Sus scrofa MTREX, Exosome RNA helicase MTR4 [F1SLL6]

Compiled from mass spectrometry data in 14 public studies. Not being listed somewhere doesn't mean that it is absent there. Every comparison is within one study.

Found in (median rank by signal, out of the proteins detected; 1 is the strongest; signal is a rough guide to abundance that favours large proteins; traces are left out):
  granulosa cells: rank 540 of 3100 (1 study)
  pancreatic ductal organoids: rank 1400 of 8300 (1 study)
  anterior pituitary cells: rank 1600 of 6400 (1 study)
  endometrium: rank 1700 of 5100 (1 study)
  distal colon: rank 1500 of 3200 (1 study)
  IPEC-J2 cells (Sus scrofa with Salmonella enterica): rank 1200 of 2100 (1 study)
  IPEC-J2 cells: rank 1200 of 2000 (1 study)
  pancreas: rank 2200 of 6500 (2 studies, 2100 to 2400)
  lung: rank 2000 of 4200 (2 studies, 1500 to 2500)
  liver: rank 2400 of 5600 (1 study)
  airway leukocytes: rank 1600 of 2400 (1 study)
  cecum: rank 2000 of 3500 (1 study)
  lung upper lobe: rank 2000 of 2900 (1 study)
  jejunum: rank 2200 of 3500 (1 study)
  lung lower lobe: rank 2200 of 3200 (1 study)
  lung: rank 2600 of 4600 (1 study)

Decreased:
  6 months vs 0 months old, large-body Lijiang pigs, in longissimus dorsi muscle of large-body Lijiang pigs: 1.8× (n=3)